Mus musculus Sh3bgrl2 SH3 domain-binding glutamic acid-rich-like protein 2

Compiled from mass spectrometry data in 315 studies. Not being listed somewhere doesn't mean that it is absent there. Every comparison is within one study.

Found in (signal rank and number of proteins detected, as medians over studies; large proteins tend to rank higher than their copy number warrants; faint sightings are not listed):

• large intestine; no. 420 of 7300 (1 study)
• glomeruli; no. 560 of 9700 (1 study)
• kidney glomerulus; no. 800 of 8800 (1 study)
• oocytes and preimplantation embryos; no. 610 of 2600 (1 study)
• small cell lung cancer cells; no. 1000 of 5700 (1 study)
• alveolar macrophages; no. 1000 of 4000 (1 study)
• olfactory bulb; no. 1200 of 5200 (2 studies, 800 to 1600)
• N9 microglia; no. 1300 of 6300 (1 study)
• frontal cortex; no. 1300 of 5400 (2 studies, 970 to 1600)
• nucleus accumbens; no. 1100 of 3400 (2 studies, 960 to 1200)
• cortex; no. 1200 of 4200 (3 studies, 1000 to 1700)
• hypothalamus; no. 1500 of 6000 (7 studies, 750 to 2300)
• morula; no. 1100 of 3300 (1 study)
• retina; no. 1400 of 4500 (9 studies, middle half 1100 to 2700)
• peripheral nerve; no. 1100 of 2900 (1 study)
• jejunum; no. 1900 of 7600 (2 studies, 1400 to 2400)
• glomerulus; no. 1400 of 4200 (5 studies, 650 to 2200)
• sublingual gland; no. 1400 of 3900 (1 study)
• spinal cord; no. 1300 of 3500 (3 studies, 740 to 2000)
• Hepa 1-6 cells; no. 1800 of 6100 (2 studies, 390 to 3100)
• intestinal epithelial cells; no. 2000 of 7300 (1 study)
• brain; no. 1800 of 5800 (35 studies, middle half 1300 to 2300)
• brain endothelial cells; no. 1700 of 5500 (3 studies, 1400 to 2400)
• pancreas; no. 2000 of 7400 (2 studies, 1900 to 2200)
• saliva; no. 1200 of 2700 (1 study)
• striatum; no. 1800 of 5400 (8 studies, middle half 1300 to 2500)
• cerebral cortex; no. 1700 of 5000 (11 studies, middle half 1500 to 2300)
• medial forebrain bundle; no. 970 of 1500 (1 study)
• caudate putamen; no. 970 of 1500 (1 study)
• hippocampus; no. 1700 of 4500 (36 studies, middle half 1200 to 2000)
• spermatocytes; no. 2100 of 7000 (1 study)
• submandibular gland; no. 1600 of 3900 (1 study)
• cecum; no. 1700 of 4200 (1 study)
• hepatoma cells; no. 2500 of 8600 (1 study)
• small intestine; no. 2100 of 6000 (2 studies, 1100 to 3000)
• colon; no. 1800 of 4400 (8 studies, middle half 1500 to 2100)
• thalamus; no. 1900 of 5200 (2 studies, 970 to 2900)
• corpus callosum; no. 2000 of 5100 (2 studies, 1700 to 2200)
• Paneth cells; no. 1900 of 4600 (1 study)
• prostate; no. 1600 of 3100 (2 studies, 1500 to 1700)
• motor cortex; no. 1300 of 2100 (1 study)
• stomach; no. 2500 of 7700 (3 studies, 890 to 3500)
• blastocyst; no. 1800 of 4200 (1 study)
• ventral tegmental area; no. 1700 of 3200 (1 study)
• Paneth cells (Mus musculus with Salmonella enterica); no. 2000 of 4600 (1 study)
• kidney; no. 2200 of 5800 (16 studies, middle half 1900 to 2700)
• spleen; no. 2600 of 7800 (6 studies, 1600 to 4900)
• lung; no. 2600 of 7900 (7 studies, 1400 to 4900)
• mammary tumor cells; no. 1600 of 2800 (2 studies, 1200 to 2000)
• testis; no. 2700 of 7800 (4 studies, 2000 to 3100)
• lens fiber cells; no. 1500 of 2300 (1 study)
• bone marrow-derived macrophages; no. 2500 of 6400 (4 studies, 1500 to 3200)
• LLC cells; no. 2300 of 5500 (1 study)
• prefrontal cortex; no. 2400 of 5600 (4 studies, 2100 to 3500)
• microglia; no. 2600 of 6200 (2 studies, 1800 to 3300)
• podocytes; no. 2500 of 5500 (2 studies, 930 to 4000)
• dorsal root ganglion; no. 3000 of 7900 (3 studies, 2300 to 3000)
• liver; no. 2500 of 5600 (48 studies, middle half 2000 to 3000)
• intestine; no. 3100 of 8000 (1 study)
• astrocytes; no. 2900 of 6800 (2 studies, 2700 to 3000)
• spermatogonia; no. 3000 of 7300 (1 study)
• forebrain; no. 2400 of 4700 (2 studies, 1300 to 3600)
• proximal colon; no. 2700 of 5900 (1 study)
• cerebellum; no. 2900 of 6600 (5 studies, 1200 to 3400)
• cultured microglia; no. 3000 of 7000 (1 study)
• gonadal adipose tissue; no. 2900 of 6400 (1 study)
• oocytes; no. 2200 of 3700 (1 study)
• muscle; no. 2200 of 3500 (1 study)
• colon epithelial cells; no. 2800 of 5800 (4 studies, 1900 to 3400)
• hippocampal graft (Homo sapiens with Mus musculus); no. 3300 of 7600 (1 study)
• full-grown oocytes; no. 2200 of 3400 (1 study)
• pancreatic cancer organoids; no. 2700 of 5100 (1 study)
• gonadal white adipocytes; no. 3300 of 7600 (1 study)
• lung adenocarcinoma cells; no. 2900 of 5500 (1 study)
• neuroblastoma tumor; no. 3500 of 8200 (2 studies, 3000 to 4000)
• subcutaneous white adipose tissue; no. 3000 of 6100 (3 studies, 2700 to 4100)
• distal colon; no. 3000 of 6000 (1 study)
• IMG microglial cells; no. 3500 of 7700 (2 studies, 2200 to 4800)
• kidney tubules; no. 3200 of 6600 (1 study)
• neural retina; no. 3200 of 6200 (2 studies, 2700 to 3600)
• sciatic nerve; no. 3200 of 6400 (5 studies, 1200 to 4700)
• thymus; no. 3600 of 7900 (2 studies, 3200 to 4000)
• brown adipose tissue; no. 3000 of 5300 (6 studies, 2500 to 3200)
• heart; no. 3000 of 5000 (2 studies, 2600 to 3400)
• BV-2 cells; no. 3300 of 6200 (3 studies, 1900 to 3500)
• macrophages; no. 3100 of 5500 (2 studies, 2700 to 3600)
• cardiomyocytes; no. 3100 of 5500 (1 study)
• embryonic fibroblasts; no. 3400 of 6500 (6 studies, 2100 to 4300)
• epididymal white adipose tissue; no. 3500 of 6700 (2 studies, 2800 to 4200)
• AML12 cells; no. 2800 of 4100 (1 study)
• immortalized bone marrow-derived macrophages; no. 2900 of 4400 (3 studies, 2000 to 2900)
• pancreatic epithelial cells; no. 3300 of 5400 (1 study)
• ileum; no. 3500 of 6100 (1 study)
• calvarial osteoblasts; no. 3200 of 4800 (1 study)
• bEnd.3 cells; no. 3400 of 5600 (1 study)
• peritoneal mast cells; no. 3200 of 4700 (1 study)
• iKras PDAC cells; no. 3300 of 5100 (1 study)
• ML-1 cells; no. 3900 of 7000 (1 study)
• embryonic stem cells; no. 3800 of 6400 (8 studies, middle half 3500 to 4100)
• embryonic cerebral cortex; no. 3700 of 6200 (2 studies, 2600 to 4800)
• pancreatic cancer cells; no. 4000 of 7100 (1 study)
• visceral adipose tissue; no. 4500 of 8700 (1 study)
• bone marrow; no. 4200 of 7600 (2 studies, 3300 to 5200)
• LM3 cells; no. 3700 of 5800 (1 study)
• midbrain; no. 3500 of 5100 (1 study)
• E0771 cells; no. 3800 of 6000 (1 study)
• spinal cord stem cell cultures; no. 4400 of 7700 (1 study)
• tenocytes; no. 4000 of 6200 (1 study)
• subcutaneous adipose tissue; no. 4900 of 8700 (1 study)
• colon epithelium (Mus musculus with Citrobacter rodentium); no. 4200 of 6300 (1 study)
• round spermatids; no. 4400 of 7000 (1 study)
• hepatocytes; no. 4800 of 7700 (2 studies, 4600 to 5000)
• cortical astrocytes; no. 4400 of 6500 (1 study)
• primary neurons; no. 5300 of 9200 (1 study)
• liver sinusoidal endothelial cells; no. 4500 of 6500 (1 study)
• ovary; no. 5000 of 7900 (1 study)
• lung fibroblasts; no. 4800 of 7100 (1 study)

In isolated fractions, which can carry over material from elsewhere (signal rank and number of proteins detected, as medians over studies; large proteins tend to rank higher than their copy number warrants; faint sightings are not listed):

• dental epithelium, nucleus; no. 540 of 2000 (1 study)
• cerebral cortex, cytosol; no. 1100 of 8200 (1 study)
• hippocampus, cytosol; no. 1100 of 7800 (1 study)
• brain microvessels, microvascular fragments; no. 1400 of 9100 (1 study)
• cerebral cortex, synaptosomes; no. 1400 of 8100 (1 study)
• inferior colliculus, synaptosome-enriched P2 fraction; no. 1100 of 4700 (1 study)
• hippocampus, synaptosomes; no. 1500 of 8100 (1 study)
• gonadal white adipocytes, culture medium; no. 1800 of 6900 (1 study)
• striatum, synaptosomes; no. 2000 of 7800 (1 study)

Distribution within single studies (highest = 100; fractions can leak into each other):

• podocytes 100, glomerular endothelial cells 1
• BV-2 cells 100, cultured microglia 40, microglia 3
• brain 100, kidney 48, liver 43
• brain 100, large intestine 87, stomach 38, kidney 36, down to bone marrow 7
• dorsal spinal cord 100, dorsal root ganglion 63, sciatic nerve 55, paw skin 26
• fractions of 4T1 cells: motile vesicles 100, 2800 g pellet 92, large extracellular vesicles 84, blebbisomes 55, down to small extracellular vesicles 21

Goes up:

• blastocyst vs full-grown oocyte [blastocysts from C57BL/6J female x PWK/PhJ male mice, cultured in vitro from 8-cell embryos vs full-grown oocytes of C57BL/6J female mice]: 2.6x (n=2)
• 4 weeks vs 1 week of age [brain of C57BL/6J mice]: 3.8x (n=9)
• 6-AN/Cys@ZIF-8 (24 h) vs untreated [mouse Hepa1-6 hepatoma cells]: 1.6x (n=4)
• Mycobacterium tuberculosis infection (MOI 5, 24 h) vs uninfected [J774.2 mouse macrophage cells]: 1.8x (n=3)
• with gut microbiota vs germ-free, both fed high oleic safflower oil diet [liver of mice]: 1.6x (n=5)
• high-fat diet vs low-fat diet [liver of mice]: 1.6x (n=5)
• 450 mOsm/l medium vs 350 mOsm/l control, both at 37 °C [quiescent primary lung fibroblasts from mice, grown to confluence in culture]: 1.4x (n=2)
• Neisseria OMVs (50 µg/mL, 24 h) vs PBS [mouse macrophages in culture]: 1.8x (n=3)
• Ndufs4 knockout vs non-targeting control [allograft tumors of mouse melanoma cells grown in C57BL/6 mice]: 1.9x (n=4)
• beta-cell Vps41 knockout vs floxed control [pancreatic islets of female mice]: 2.8x (n=3)
• round spermatids vs late diplotene spermatocytes [sorted male germ cells from mouse testis]: 1.5x (n=3)
• 14-week-old vs 4-week-old females [sciatic nerve of C57BL/6J mice]: 1.7x (n=3)
• 4 weeks vs 1 week of age [spleen of C57BL/6J mice]: 1.9x (n=10)
• corneal abrasion (18 h) vs basal, in Pax6+/+ mice [tears of adult female mice]: 1.6x (n=5)
• old (20 months) vs young (3 months) [ventricular septum of male C57BL/6J mice]: 1.7x (n=5)

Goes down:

• Emc3 knockout vs floxed control [brown adipose tissue of mice]: 1.7x (n=3)
• wild-type C. rodentium-attached cells (6 dpi) vs uninfected [EpCAM+ colonic epithelial cells sorted from distal colon of C57BL/6 mice]: 1.8x (n=3)
• CRM12 C. rodentium-attached cells (6 dpi) vs uninfected [EpCAM+ colonic epithelial cells sorted from distal colon of C57BL/6 mice]: 1.9x (n=3)
• CYLD-deficient vs wild-type, day 3 of reprogramming [mouse embryonic fibroblasts and early iPSC colonies during reprogramming with Yamanaka factors]: 2.1x (n=3)
• CYLD-deficient vs wild-type, day 4 of reprogramming [mouse embryonic fibroblasts and early iPSC colonies during reprogramming with Yamanaka factors]: 2.2x (n=3)
• serum/LIF steady state vs 2iL ground state [mouse E14Tg2a embryonic stem cells]: 1.6x (n=3)
• 2iL to serum/LIF for 7 days vs 2iL [mouse E14Tg2a embryonic stem cells]: 1.7x (n=3)
• differentiated enterocyte-like state (Wnt inhibition with IWP-2) vs crypt-like state (Wnt stimulation with CHIR99021) [mini-gut organoids grown from mouse Lgr5+ intestinal stem cells in Matrigel]: 2.4x (n=3)
• differentiated (Wnt inhibition, IWP-2) vs crypt-like (Wnt stimulation, CHIR99021) [mini-gut organoids grown in Matrigel from mouse Lgr5+ intestinal stem cells]: 2.4x (n=3)
• 4 weeks vs 1 week of age [liver of C57BL/6J mice]: 1.6x (n=10)
• high-fat diet with ethanol in drinking water vs untreated [peptidisc membrane protein library from liver of mice]: 3.1x (n=3)
• 32 °C vs 37 °C, both in 350 mOsm/l medium [quiescent primary lung fibroblasts from mice, grown to confluence in culture]: 1.4x (n=2)
• 4F mini-oocytes (day 21) vs in vivo fully grown oocytes [oocyte-like cells (mini-oocytes) induced in culture from mouse embryonic stem cells vs fully grown oocytes collected from ovaries of mice]: 2x (n=3)
• early pachytene vs zygotene spermatocytes [sorted male germ cells from mouse testis]: 1.8x (n=3)

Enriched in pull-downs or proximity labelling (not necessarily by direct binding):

• APEX2-CDK3 proximity labeling vs control AAV [biotin-phenol proximity-labeled streptavidin pull-downs from AAV-infected primary mouse cortical neurons]: 7.3x (n=3)

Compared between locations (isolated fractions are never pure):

• MoVes vs small EVs [extracellular vesicles from mouse 4T1 breast cancer cells]: 5.3x higher (n=3)
• isolated brain endothelial cells vs full brain tissue [Mus musculus]: 3.3x lower (n=4)
• dorsal spinal cord vs dorsal root ganglia [Mus musculus]: 1.6x higher (n=6)
• kidney vs brain [Mus musculus]: 2.1x lower (n=2)
• kidney vs liver, ZT4 [Mus musculus nuclear extract]: quantified only in Kidney ZT4 (n=3)
• liver vs brain [Mus musculus]: 2.3x lower (n=2)
• lung vs liver [Mus musculus membranes]: quantified only in Liver untreated (n=3)
• lung vs liver, ZT10 [Mus musculus nuclear extract]: 4.4x higher (n=3)
• podocytes vs endothelial cells [Mus musculus]: 65x higher (n=5)

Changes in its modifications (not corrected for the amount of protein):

• S103 phosphorylation (Q8BG73): 4OHT induction of cRAF-ErT2 (2 h) vs non-induced, both with DMSO [Erk1-knockout, Erk2-null mouse embryonic stem cells expressing analogue-sensitive Erk2 Q103A and inducible cRAF-ErT2]: 2.4x higher (n=3)
• S103 phosphorylation (Q8BG73): 1-NM-PP1 vs DMSO pretreatment, both with 4OHT induction [Erk1-knockout, Erk2-null mouse embryonic stem cells expressing analogue-sensitive Erk2 Q103A and inducible cRAF-ErT2]: 2.1x lower (n=3)